== Psmd5 – 26S proteasome non-ATPase regulatory subunit 5, Rattus norvegicus [G3V8G2] ==

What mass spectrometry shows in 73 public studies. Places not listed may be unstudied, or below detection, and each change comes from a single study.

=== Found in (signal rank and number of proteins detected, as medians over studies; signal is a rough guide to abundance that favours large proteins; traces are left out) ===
* thymus	no. 83 of 3800 (1 study)
* astrocytes	no. 430 of 3700 (1 study)
* cerebrospinal fluid	no. 230 of 990 (1 study)
* RCS cells	no. 440 of 3400 (1 study)
* PC12 cells	no. 480 of 3700 (2 studies, 410 to 550)
* cultured neuronal cells	no. 670 of 6300 (1 study)
* prostate	no. 570 of 3900 (1 study)
* Sertoli cells	no. 640 of 4400 (1 study)
* INS-1E cells	no. 810 of 6300 (2 studies, 730 to 890)
* heart primordium	no. 880 of 7200 (1 study)
* primitive heart tube	no. 930 of 7100 (1 study)
* cardiac fibroblasts	no. 590 of 2800 (1 study)
* left atrium	no. 970 of 5600 (1 study)
* right atrium	no. 980 of 5700 (1 study)
* oligodendrocyte precursor cells	no. 820 of 3400 (1 study)
* neurointermediate lobe of pituitary	no. 1200 of 7400 (2 studies, 1100 to 1300)
* left ventricle	no. 1000 of 5400 (1 study)
* cerebellum molecular layer	no. 1000 of 5100 (1 study)
* cortical neurons	no. 1000 of 4700 (1 study)
* lung	no. 1300 of 7600 (2 studies)
* cerebellar white matter	no. 1000 of 4900 (1 study)
* trigeminal ganglion	no. 1000 of 4800 (1 study)
* right ventricle	no. 1100 of 5300 (1 study)
* cardiomyocytes	no. 960 of 4000 (3 studies, 680 to 2000)
* INS-1 cells	no. 1100 of 5000 (1 study)
* liver	no. 1100 of 3600 (8 studies, middle half 980 to 1300)
* spermatocytes	no. 1200 of 4300 (1 study)
* kidney	no. 1400 of 6200 (4 studies, 1400 to 1800)
* spermatids	no. 1200 of 4200 (1 study)
* NR8383 cells	no. 1500 of 6000 (1 study)
* testis	no. 1300 of 4400 (2 studies, 1200 to 1300)
* blood	no. 720 of 1400 (1 study)
* heart	no. 1400 of 4500 (6 studies, 1100 to 2000)
* colon	no. 900 of 1800 (1 study)
* medial amygdala	no. 1400 of 4500 (1 study)
* primary hepatocytes	no. 1000 of 2200 (1 study)
* heart left ventricle	no. 1200 of 3300 (3 studies, 690 to 1500)
* ovary	no. 1100 of 2400 (1 study)
* cochlea	no. 1100 of 2000 (1 study)
* biotube graft	no. 970 of 1600 (1 study)
* bone marrow mesenchymal stromal cells	no. 2200 of 7300 (1 study)
* nucleus accumbens	no. 2100 of 5900 (2 studies, 1500 to 2600)
* skeletal muscle	no. 1600 of 3400 (1 study)
* urine	no. 1200 of 1900 (1 study)
* frontal cortex	no. 2100 of 5800 (2 studies, 1800 to 2400)
* brain	no. 1700 of 3600 (4 studies, 740 to 2100)
* hippocampus	no. 2000 of 4600 (8 studies, middle half 1900 to 2200)
* spinal cord	no. 2500 of 6700 (2 studies, 2200 to 2900)
* cardiomyocyte-neuron co-culture	no. 1600 of 2500 (1 study)
* kidney tubules	no. 2500 of 5900 (1 study)
* submandibular gland	no. 2400 of 4700 (1 study)
* glomerulus	no. 2800 of 6200 (1 study)
* neocortex	no. 2000 of 3300 (1 study)
* atrial cardiomyocytes	no. 2400 of 4400 (1 study)
* medial prefrontal cortex	no. 2800 of 4500 (1 study)

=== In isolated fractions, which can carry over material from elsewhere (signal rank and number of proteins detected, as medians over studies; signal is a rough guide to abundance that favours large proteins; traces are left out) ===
* INS-1E cells, cytoplasm	no. 490 of 6800 (1 study)
* cultured neuronal cells, culture medium	no. 530 of 2900 (1 study)
* L6 myoblasts, membranes	no. 1800 of 6200 (1 study)

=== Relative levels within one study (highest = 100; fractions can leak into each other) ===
* fractions of INS-1E cells: cytoplasm 100, whole 36, membranes 5, nucleus 3

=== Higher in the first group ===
* angiotumoroid (tumor cells plus microvascular fragments) vs microvascular fragment spheroid [angiotumoroids of primary rat breast tumor cells co-cultured with adipose-derived microvascular fragments in low-attachment culture vs spheroids of rat adipose-derived microvascular fragments grown in low-attachment culture]: 1.6x (n=4)

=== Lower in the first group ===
* 3 days of differentiation vs undifferentiated myoblasts [membrane-enriched fraction of rat L6 myoblast cell line differentiated into myotubes]: 1.3x (n=3)

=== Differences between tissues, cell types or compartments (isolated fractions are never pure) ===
* defect callus with scaffold vs contralateral bone, diabetic rats, 21 days [femoral bone tissue of rats]: 1.6x lower (n=4)
* cytoplasm vs total lysate [Rattus norvegicus INS-1E cells]: 2x higher (n=3)
* membrane fraction vs total lysate [Rattus norvegicus INS-1E cells]: 8.6x lower (n=3)
* nucleus vs total lysate [Rattus norvegicus INS-1E cells]: 13x lower (n=3)